# SNX6 (Sorting nexin 6) in Canis lupus

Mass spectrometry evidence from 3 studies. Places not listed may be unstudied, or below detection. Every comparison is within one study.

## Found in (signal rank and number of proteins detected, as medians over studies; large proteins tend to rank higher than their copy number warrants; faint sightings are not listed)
  endothelial colony-forming cells; #1800 of 7200 (1 study)
  MDCK cells (Canis lupus familiaris with Influenza A virus); #850 of 1300 (1 study)
  mammary tumor; #1300 of 2000 (1 study)